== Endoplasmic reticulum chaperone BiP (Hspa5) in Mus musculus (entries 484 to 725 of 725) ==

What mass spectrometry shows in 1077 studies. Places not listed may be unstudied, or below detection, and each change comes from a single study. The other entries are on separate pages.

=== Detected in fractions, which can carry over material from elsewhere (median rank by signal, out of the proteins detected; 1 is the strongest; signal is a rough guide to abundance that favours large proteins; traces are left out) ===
* pancreatic cancer cells, culture medium  rank 110 of 2800 (1 study)
* retina outer nuclear layer, outer nuclear layer  rank 110 of 3200 (1 study)
* brain, synaptic vesicles  rank 120 of 3100 (1 study)
* embryonic fibroblasts, chromatin gradient fraction 2  rank 91 of 1900 (1 study)
* embryonic stem cells, cell surface  rank 68 of 1000 (1 study)
* cerebral cortex, synaptosomes  rank 170 of 6400 (2 studies, 47 to 300)
* inferior colliculus, synaptosome-enriched P2 fraction  rank 150 of 4700 (1 study)
* brain, synaptoneurosomes  rank 140 of 4300 (1 study)
* kidney, nuclear extract  rank 190 of 7200 (1 study)
* retina photoreceptor segments, photoreceptor segments  rank 120 of 3000 (1 study)
* heart, decellularized extracellular matrix  rank 120 of 2600 (1 study)
* cerebral cortex, synaptic membranes  rank 78 of 1100 (1 study)
* embryonic fibroblasts, cytoplasm  rank 100 of 2000 (1 study)
* striatum, synaptosomes  rank 150 of 4300 (2 studies, 130 to 180)
* iKras PDAC cells, RNA-bound proteins (OOPS interface)  rank 110 of 2200 (1 study)
* pancreatic cancer cells, cell surface  rank 58 of 590 (1 study)
* skeletal muscle, integral membranes  rank 80 of 1100 (1 study)
* cerebellum, synaptic membranes  rank 130 of 3000 (1 study)
* TKE2 cells, extracellular vesicles  rank 84 of 1200 (1 study)
* prefrontal cortex, synaptic membranes  rank 140 of 3100 (1 study)
* induced regulatory T cells, cell surface  rank 120 of 2400 (1 study)
* reprogrammed hepatocytes, culture medium  rank 100 of 1700 (1 study)
* hippocampus, synaptosomes  rank 160 of 3900 (6 studies, 54 to 370)
* hippocampus, synaptic membranes  rank 140 of 2900 (1 study)
* MIN6 cells, culture medium  rank 87 of 1100 (1 study)
* brain, mitochondrial-derived vesicles  rank 48 of 330 (1 study)
* cerebellar neurons, axons  rank 90 of 1100 (1 study)
* kidney, decellularized extracellular matrix  rank 28 of 110 (1 study)
* C2C12 myotubes, culture medium  rank 95 of 1200 (1 study)
* skeletal muscle, cytosol  rank 110 of 1500 (1 study)
* embryonic fibroblasts, culture medium  rank 130 of 2300 (2 studies, 39 to 230)
* brain, RNA-bound proteins (XRNAX)  rank 72 of 670 (1 study)
* hippocampus, FACS-sorted mossy fiber synaptosomes  rank 140 of 2400 (1 study)
* kidney tubular epithelial cells, mitochondria  rank 110 of 1400 (1 study)
* embryonic stem cells, nuclear extract  rank 160 of 3200 (2 studies, 130 to 200)
* tail tendon, soluble fraction  rank 150 of 2600 (1 study)
* M1 myeloid leukemia cells, cell surface  rank 85 of 800 (1 study)
* blood plasma, extracellular vesicles (Mus musculus with Homo sapiens with Plasmodium vivax)  rank 48 of 250 (1 study)
* cortical neurons, axons  rank 110 of 1100 (1 study)
* bone marrow-derived macrophages, extracellular vesicles  rank 92 of 830 (1 study)
* RAW264.7 cells, culture medium  rank 84 of 680 (1 study)
* pancreas, extracellular matrix-enriched fraction  rank 110 of 1200 (1 study)
* brain, pericentric heterochromatin  rank 170 of 2800 (1 study)
* striatum synaptosomes, synaptosomes  rank 160 of 2500 (1 study)
* pancreatic stellate cells, culture medium  rank 53 of 260 (1 study)
* skeletal muscle, soluble fraction  rank 180 of 3100 (1 study)
* MC38 cells, culture medium  rank 140 of 1800 (1 study)
* hepatocytes, culture medium  rank 130 of 1400 (1 study)
* pachytene/diplotene/diakinesis spermatocytes, chromatin  rank 160 of 2000 (1 study)
* T-cell blasts, exosomes  rank 190 of 3100 (1 study)
* tail tendon, high salt/SDS extract  rank 120 of 1100 (1 study)
* pancreas, extracellular matrix  rank 51 of 200 (1 study)
* C2C12 cells, nucleus  rank 280 of 5800 (1 study)
* striatum, crude synaptosomes  rank 110 of 830 (1 study)
* brain, mitochondria  rank 180 of 2400 (3 studies, 140 to 510)
* cerebral cortex, cytosol  rank 350 of 8200 (1 study)
* stem cells, chromatin  rank 260 of 4300 (1 study)
* early differentiated embryonic stem cells, chromatin  rank 260 of 4200 (1 study)
* bronchoalveolar lavage fluid, extracellular vesicles  rank 75 of 330 (1 study)
* liver, extracellular matrix  rank 220 of 2800 (1 study)
* embryonic stem cells, mitotic chromosomes  rank 240 of 3100 (1 study)
* mast cell intracellular traps, secretome  rank 91 of 440 (1 study)
* mast cells, secretome  rank 80 of 340 (1 study)
* MC3T3-E1 osteoblasts, extracellular vesicles  rank 110 of 650 (1 study)
* embryonic stem cells, ribosome pellet  rank 120 of 730 (1 study)
* blood plasma, extracellular vesicles  rank 180 of 1500 (3 studies, 110 to 340)
* SCLC cells, extracellular vesicles  rank 220 of 2300 (1 study)
* spinal cord, insoluble fraction  rank 280 of 3800 (1 study)
* prostate organoids, culture medium  rank 78 of 280 (1 study)
* 4T1 cells, small extracellular vesicles  rank 110 of 540 (1 study)
* synaptosomes  rank 220 of 2300 (2 studies, 190 to 260)
* B16-F1 cells, extracellular vesicles  rank 180 of 1500 (1 study)
* brown adipose tissue, mitochondria  rank 160 of 1200 (5 studies, 61 to 330)
* mouse embryonic fibroblasts, extracellular vesicles  rank 81 of 280 (1 study)
* epiblast stem cells, chromatin  rank 320 of 4000 (1 study)
* leptotene/zygotene spermatocytes, chromatin  rank 200 of 1700 (1 study)
* triceps brachii muscle, myofibrillar fraction  rank 110 of 460 (1 study)
* hippocampus, P2 membrane fraction  rank 280 of 2900 (1 study)
* hippocampus, cytosol  rank 460 of 7800 (1 study)
* 4T1 cells, microvesicles  rank 110 of 460 (1 study)
* bone marrow neutrophils, neutrophil extracellular traps  rank 370 of 4600 (1 study)
* keratinocytes, culture medium  rank 99 of 330 (1 study)
* striatum, extracellular vesicles  rank 160 of 790 (1 study)
* embryonic stem cells, ribosome-associated proteins  rank 150 of 730 (1 study)
* bone marrow, cytoplasm  rank 490 of 7300 (1 study)
* neocortex, polysomes  rank 260 of 2000 (1 study)
* cerebral cortex, synaptic fraction  rank 240 of 1700 (1 study)
* embryonic tissues, ribosomes  rank 150 of 570 (1 study)
* kidney, mitochondria  rank 250 of 1600 (1 study)
* heart, mitochondria  rank 230 of 1300 (9 studies, middle half 160 to 260)
* brain, synaptosomes  rank 270 of 1800 (1 study)
* B16-F1R2 cells, extracellular vesicles  rank 260 of 1500 (1 study)
* T-cell blasts, T-cell immunological synaptosomes  rank 380 of 3300 (1 study)
* cytotoxic T cells, culture medium  rank 210 of 1000 (1 study)
* neocortex, 80S ribosomes  rank 320 of 2200 (1 study)
* cytotoxic T cells, extracellular vesicles  rank 260 of 1500 (1 study)
* skeletal muscle, myofibrillar fraction  rank 220 of 1100 (1 study)
* embryonic stem cells, nucleus  rank 450 of 4200 (3 studies, 180 to 640)
* cortical neurons, membranes  rank 330 of 1900 (1 study)
* embryonic stem cells, acid-extracted histones  rank 260 of 1200 (1 study)
* skeletal muscle, insoluble fraction  rank 320 of 1800 (1 study)
* MC3T3-E1 cells, matrix vesicles  rank 320 of 1600 (1 study)
* dermal microvascular endothelial cells, extracellular vesicles  rank 460 of 3300 (1 study)
* liver, extracellular vesicles  rank 300 of 1400 (1 study)
* striatum, synaptic membranes  rank 440 of 2700 (2 studies, 400 to 470)
* pluripotent stem cells, chromatin  rank 650 of 5600 (1 study)
* MIN6 cells, extracellular vesicles  rank 290 of 1100 (1 study)
* brain, myelin  rank 360 of 1600 (1 study)
* forebrain excitatory neurons, nucleus  rank 420 of 2100 (1 study)
* liver, pericentric heterochromatin  rank 500 of 2100 (1 study)
* embryonic stem cells, chromatin  rank 770 of 3500 (5 studies, 38 to 800)
* cortical neuron neurites, neurites  rank 880 of 4500 (1 study)

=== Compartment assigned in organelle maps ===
* endoplasmic reticulum  cortical neurons, primary neurons
* endoplasmic reticulum and golgi apparatus  E14TG2a cells

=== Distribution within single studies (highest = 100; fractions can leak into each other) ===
* metaphase II oocytes 100, 1-cell embryo 93, germinal vesicle oocytes 84, 2-cell embryo 75, down to morula 27
* liver 100, lung 57, spleen 55, heart 50, down to cerebellum 38
* liver 100, kidney 38, brain 25
* intestinal crypt (Paneth cell-enriched) 100, intestinal villus 100, intestinal smooth muscle 40
* lung 100, kidney 54, spleen 35, thymus 19
* late 1-cell embryo 100, 4-cell embryo 99, late 2-cell embryo 96, MII oocytes 90, down to blastocyst 27
* brain nucleus 100, liver nucleus 73, brain pericentric heterochromatin 25, liver pericentric heterochromatin 5
* tendon 100, muscle-tendon junction 52, skeletal muscle 42
* liver 100, kidney 41, brain 25
* liver 100, heart 36, kidney 34, gonadal adipose tissue 34, down to brain 13
* dorsal root ganglion 100, sciatic nerve 56, paw skin 53, dorsal spinal cord 30
* fractions of neural stem cells: nucleus 100, whole 73, cytosol 30
* fractions of 4T1 cells: motile vesicles 100, blebbisomes 12, 2800 g pellet 11, large extracellular vesicles 5, down to small extracellular vesicles 1

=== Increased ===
* aorta segments of adult male Apoe-/- mice | angiotensin II infusion vs saline | 1.6-fold (n=48)
* aortic arch of 10-week-old mice (formalin-fixed, paraffin-embedded) | LmnaG609G/G609G progeria (Mmp13+/+) vs wild type | 2-fold (n=5)
* primary B cells from mouse lymph nodes, activated in culture | LPS + IL-4 stimulation vs naive | 2-fold (n=3)
* primary B cells from mouse lymph nodes | activated vs naive | 2.4-fold (n=3)
* CD19+ B cells sorted from lymph nodes of adult C57BL/6 mice | LPS and IL-4 (24 h) vs naive | 2.4-fold (n=3)
* B cells purified from lymph nodes of adult C57BL/6 mice | anti-CD40 + IL-4 (40 h) vs naive | 1.9-fold (n=3)
* B cells purified from lymph nodes of adult C57BL/6 mice | anti-IgM (40 h) vs naive | 1.6-fold (n=3)
* B cells purified from lymph nodes of adult C57BL/6 mice | anti-IgM + anti-CD40 (40 h) vs naive | 1.7-fold (n=3)
* B cells purified from lymph nodes of adult C57BL/6 mice | anti-IgM + anti-CD40 + IL-4 (40 h) vs naive | 2.1-fold (n=3)
* B cells purified from lymph nodes of adult C57BL/6 mice | anti-IgM + IL-4 (40 h) vs naive | 1.8-fold (n=3)
* blood plasma of C57BL/6J wild-type mice | Candida albicans infection vs naive, in wild-type mice | 5.2-fold (n=6)
* blood plasma of 8-week-old C57BL/6J wild-type mice | yeast infection (72 h) vs naive, in wild-type mice | 5.2-fold (n=6)
* blood plasma of haptoglobin-knockout mice | 12 days after Trypanosoma brucei brucei infection vs before infection, in haptoglobin-knockout mice | 1.6-fold (n=3)
* TCA/acetone-precipitated serum of adult male DBA/2 mice | malaria-associated ARDS at 7 days post-infection vs uninfected control | 2.4-fold (n=4)
* TCA/acetone-precipitated serum of adult male DBA/2 mice | malaria-associated ARDS at 9 days post-infection vs uninfected control | 3.2-fold (n=4)
* cytoplasmic fraction of bone marrow cells from INR leukemic mice co-cultured with bone marrow endothelial cells | Compound 27 Elovl1 inhibitor (5 days) vs vehicle | 1.5-fold (n=3)
* conditioned medium (secretome) of cultured wild-type mouse bone marrow-derived macrophages | M1 polarisation vs M0, wild-type macrophages | 1.5-fold (n=4)
* flow-sorted bone marrow neutrophils of adult mice | Candida albicans infection (5 days) vs PBS injection | 1.7-fold (n=3)
* brown adipose tissue of mice | Emc3 knockout vs floxed control | 1.5-fold (n=3)
* conditioned serum-free medium of differentiated C2C12 myotubes | AICAR (0.5 mM, 6 h) vs untreated | 1.8-fold (n=5)
* C2C12 mouse myotubes | sorafenib vs DMSO | 2.4-fold (n=3)
* carotid artery and aortic vessel segments of ApoE-/- C57BL/6J mice on a high-fat diet after tandem stenosis surgery | unstable plaque vs healthy plaque-free artery | 3.1-fold (n=8)
* naive CD4 T cells sorted from lymph nodes of mice | 24 h anti-CD3/CD28 activation vs resting, wild type | 1.8-fold (n=3)
* primary CD4+ T cells from mice transduced with an empty vector | CD3/CD28 activation for 24 h vs non-stimulated, empty vector | 1.6-fold (n=4)
* primary CD4+ T cells from mice transduced with an empty vector | CD3/CD28 activation for 48 h vs non-stimulated, empty vector | 1.6-fold (n=4)
* cochleae of male BALB/c mice vs cochleae of adult male BALB/c mice | neonatal vs normal-hearing adult | 2.2-fold (n=3)
* EpCAM+ colonic epithelial cells sorted from distal colon of C57BL/6 mice | wild-type C. rodentium-attached cells (6 dpi) vs uninfected | 1.7-fold (n=3)
* EpCAM+ colonic epithelial cells sorted from distal colon of C57BL/6 mice | CRM12 C. rodentium-attached cells (6 dpi) vs uninfected | 1.6-fold (n=3)
* corpus callosum of mice | lysolecithin lesion at 7 dpi vs no injection | 1.6-fold (n=4)
* cultured mouse cells with mutant ZNG1 vs cultured mouse cells with wild-type ZNG1 | ZNG1 mutant vs wild type, both with Beng50 | 1.6-fold (n=4)
* mouse embryonic fibroblasts and early iPSC colonies during reprogramming with Yamanaka factors | CYLD-deficient vs wild-type, day 3 of reprogramming | 1.5-fold (n=3)
* conditioned Opti-MEM medium (secretome) of doxycycline-induced Cas9 mouse embryonic fibroblasts | Dmxl1 and Dmxl2 double knockout vs control sgRNA | 2.1-fold (n=5)
* epididymal visceral white adipose tissue of mice | 8 weeks high-fat diet vs 8 weeks regular chow | 1.7-fold (n=5)
* epididymal visceral white adipose tissue of mice | 4 weeks high-fat diet then 4 weeks chow vs 8 weeks regular chow | 2-fold (n=5)
* femoral diaphysis of C57BL/6J mice flown on the International Space Station | microgravity vs artificial 1 g, both during spaceflight | 2.5-fold (n=5)
* mouse Hepa1-6 hepatoma cells | 6-AN/Cys@ZIF-8 (24 h) vs untreated | 1.8-fold (n=4)
* mouse HL-1 cardiomyocyte cells | hypoxia (10% O2) 48 h vs normoxia | 1.9-fold (n=3)
* intestinal epithelial cells isolated from the colon of mice | wild-type Citrobacter rodentium infection vs uninfected | 1.6-fold (n=2)
* Slc33a1 knockout KPK mouse lung cancer cells | Slc33a1 knockout with empty vector vs Slc33a1 cDNA add-back | 1.7-fold (n=3)
* mitochondria isolated from liver of adult C3H/HeJ mice | DEN-induced tumor vs saline-treated liver | 2.9-fold (n=8)
* mitochondria isolated from liver of adult C3H/HeJ mice | DEN-induced tumor vs nontumor tissue of DEN-treated mice | 2.7-fold (n=9)
* liver of C57BL/6N-background mice | Apc/Smad4 intestinal cancer cachexia vs wild-type littermates, males | 1.4-fold (n=2)
* liver of BALB/c nude mice | SEKI melanoma xenograft cachexia vs tumour-free controls, females | 1.4-fold (n=2)
* livers of adult female mice after 24 h fasting | hepatocyte Tsc1 knockout with RagA GTP vs wild type | 1.4-fold (n=4)
* cultured primary mouse mast cells | IL-4 vs untreated | 1.7-fold (n=4)
* cultured primary mouse mast cells | IgE and IL-4 vs untreated | 2-fold (n=4)
* cultured primary mouse mast cells | IL-4 and IL-33 vs untreated | 2.2-fold (n=4)
* cultured primary mouse mast cells | IgE, IL-4 and IL-33 vs untreated | 2.1-fold (n=4)
* matrix vesicles isolated from extracellular matrix of MC3T3-E1 mouse osteoblast cultures | day 21 vs day 7 of osteogenic differentiation | 2.3-fold (n=3)
* mouse embryonic fibroblast (MEF) cells | osmotic stress (sucrose 450 mosm/L, 24 h) vs control medium, both mock transfected | 1.6-fold (n=5)
* CD11b-positive microglia isolated from cerebrum of mice | APP NL-G-F knock-in vs wild type, 12 months old | 1.5-fold (n=3)
* naive CD4+ T cells purified from spleens of mice | 24 h activation with anti-CD3/CD28 vs resting, young mice | 2.3-fold (n=3)
* mouse NIH-3T3 fibroblasts | valinomycin vs vehicle | 2.3-fold (n=3)
* oocytes isolated from mouse ovaries | postnatal day 5 vs day 2 | 2.7-fold (n=6)
* islets of Langerhans from young adult mice | beta-cell Atg7 knockout vs littermate control | 2-fold (n=3)
* serum-free culture medium (secretome) of mouse RAW264.7 macrophages | repeated LPS stimulation (LPS-tolerant) vs single LPS stimulation | 1.5-fold (n=4)
* right ventricle of mice | Pkp2 conditional knockout vs control | 1.3-fold (n=5)
* skeletal muscle of mice | old vs young mice, both on ad libitum diet | 1.8-fold (n=3)
* tibialis anterior skeletal muscle of adult mice | p300/CBP double knockout (day 5) vs wild type | 1.3-fold (n=3)
* laser-microdissected type I fibers of soleus and tibialis anterior muscle from mice | homozygous R349P desmin knock-in vs wild type, type I fibers | 3.2-fold (n=3)
* sorted male germ cells from mouse testis | zygotene vs leptotene spermatocytes | 2.8-fold (n=3)
* flow-sorted splenic CD4+ T cells from Plasmodium chabaudi-infected mice at day 6 of infection | activated (CD11a-positive) vs control (CD11a-negative) CD4+ T cells, in wild-type mice | 2.3-fold (n=3)
* flow-sorted splenic CD4+ T cells from Plasmodium chabaudi-infected mice at day 6 of infection | activated (CD11a-positive) vs control (CD11a-negative) CD4+ T cells, in P2rx7 knockout mice | 2.7-fold (n=3)
* superior mesenteric artery of 14-week-old mice | smooth muscle-specific LRP1 knockout vs wild type | 2-fold (n=4)
* tear fluid of C57BL/6 mice | female vs male, in aged mice | 1.7-fold (n=9)

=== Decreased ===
* mouse oocytes and preimplantation embryos | 8-cell embryo vs 4-cell embryo | 2.1-fold (n=3)
* secreted proteins in concentrated culture supernatant of mouse 9091 pancreatic cancer cells | trametinib plus nintedanib (3 days) vs untreated | 2.5-fold (n=3)
* secreted proteins in concentrated culture supernatant of mouse 9091 pancreatic cancer cells | trametinib plus nintedanib (7 days) vs untreated | 1.6-fold (n=3)
* blastocysts from C57BL/6J female x PWK/PhJ male mice, cultured in vitro from 8-cell embryos vs full-grown oocytes of C57BL/6J female mice | blastocyst vs full-grown oocyte | 4.4-fold (n=2)
* membrane fraction of bone marrow cells from INR leukemic mice co-cultured with bone marrow endothelial cells | Compound 27 Elovl1 inhibitor (7 days) vs vehicle | 4-fold (n=3)
* mouse embryonic fibroblasts and early iPSC colonies during reprogramming with Yamanaka factors | day 3 vs day 0 of reprogramming, wild-type | 1.8-fold (n=3)
* mouse embryonic fibroblasts and early iPSC colonies during reprogramming with Yamanaka factors | day 3 vs day 0 of reprogramming, CYLD-deficient | 1.8-fold (n=3)
* NP-40 soluble fraction of left ventricles of 14-17 week old mice | Rbm20 R636Q knock-in vs wild type | 1.4-fold (n=6)
* quiescent primary lung fibroblasts from mice, grown to confluence in culture | 450 mOsm/l medium vs 350 mOsm/l control, both at 37 °C | 1.8-fold (n=2)
* quiescent primary lung fibroblasts from mice, grown to confluence in culture | 32 °C vs 37 °C, both in 350 mOsm/l medium | 2.9-fold (n=2)
* cell-surface proteins captured from mouse M1 myeloid leukemia cells | MARCH1 overexpression vs control vector | 1.5-fold (n=5)
* mouse MH22a hepatoma cells | tirapazamine-resistant subline (kept in 5 µM tirapazamine) vs parental line | 1.7-fold (n=3)
* SILAC heavy-labelled mouse MIN6 insulinoma cells | lean-mouse adipocyte EVs (ultracentrifugation) vs vehicle | 1.6-fold (n=4)
* SILAC heavy-labelled mouse MIN6 insulinoma cells | obese-mouse adipocyte EVs (ultracentrifugation) vs vehicle | 1.5-fold (n=4)
* oocyte-like cells (mini-oocytes) induced in culture from mouse embryonic stem cells vs fully grown oocytes collected from ovaries of mice | 4F mini-oocytes (day 21) vs in vivo fully grown oocytes | 2.7-fold (n=3)
* oocyte-like cells (mini-oocytes) induced in culture from mouse embryonic stem cells vs fully grown oocytes collected from ovaries of mice | 8F mini-oocytes (day 21) vs in vivo fully grown oocytes | 2.6-fold (n=3)
* mouse oocytes and pre-implantation embryos, zona pellucida removed | morula vs 8-cell embryo | 1.9-fold (n=2)

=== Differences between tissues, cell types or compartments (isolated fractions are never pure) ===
* Mus musculus 4T1 cells | big EVs vs small EVs | 6-fold higher (n=3)
* extracellular vesicles from mouse 4T1 breast cancer cells | MoVes vs small EVs | 210-fold higher (n=3)
* extracellular vesicles from mouse 4T1 breast cancer cells | MoVes vs large EVs | 18-fold higher (n=3)
* Mus musculus brain | MDVs vs parental mitochondria, PINK1 wild-type | 2.3-fold higher (n=3)
* Mus musculus | brain capillary fraction vs whole brain lysate | 2-fold higher (n=4)
* Mus musculus | isolated brain endothelial cells vs full brain tissue | 3-fold higher (n=4)
* Mus musculus | GFP-positive interneurons vs GFP-negative cells, both sham | 2-fold lower (n=6)
* Mus musculus | cTECs vs mTECs | 1.6-fold lower (n=3)
* Mus musculus | distal vs proximal colon epithelium | 1.7-fold lower (n=4)
* Mus musculus | dorsal spinal cord vs dorsal root ganglia | 3.2-fold lower (n=6)
* laser-capture microdissected regions of mouse small intestine | crypt region (Paneth cell-enriched) vs smooth muscle | 2.6-fold higher (n=3)
* Mus musculus ribosomes | kidney vs liver | 4.5-fold lower (n=4)
* Mus musculus | kidney vs brain | 1.5-fold higher (n=2)
* Mus musculus | kidney vs brain | 1.6-fold higher (n=2)
* Mus musculus nuclear extract | kidney vs liver, ZT7 | 1.6-fold lower (n=3)
* Mus musculus nuclear extract | kidney vs liver, ZT10 | 2.5-fold lower (n=3)
* Mus musculus | abscess vs cortex, 4 days post infection | 1.6-fold higher (n=3)
* Mus musculus | Lgr5-high cells vs Lgr5-low cells | 1.6-fold lower (n=12)
* Mus musculus | liver vs kidney | 1.9-fold higher (n=4)
* Mus musculus | liver vs brain | 4.1-fold higher (n=2)
* Mus musculus liver | pericentric heterochromatin vs whole nuclei, liver | 15-fold lower (n=3)
* Mus musculus | liver vs brain | 3.9-fold higher (n=2)
* Mus musculus | lung vs kidney | 1.6-fold higher (n=3)
* Mus musculus membranes | lung vs liver | 2.6-fold lower (n=3)
* mouse neural stem cells | nucleus vs cytosol | 3.1-fold higher (n=4)
* Mus musculus | pDC vs cDC2 | 1.6-fold higher (n=4)
* Mus musculus | podocytes vs endothelial cells | 1.8-fold higher (n=5)
* Mus musculus | epithelial cell-enriched fraction vs whole jejunum tissue | 1.6-fold higher (n=9)
* Mus musculus T-cell blasts | TIS vs parental cell lysate | 2.9-fold lower (n=3)
* Mus musculus T-cell blasts | exosomes vs parental cell lysate | 1.9-fold lower (n=3)
* soleus muscle of mice, dissected into parts | tendon vs central muscle | 2.4-fold higher (n=4)
* soleus muscle of mice, dissected into parts | tendon vs muscle-tendon junction | 1.8-fold higher (n=4)
* Mus musculus | thymus vs spleen | 2.1-fold lower (n=3)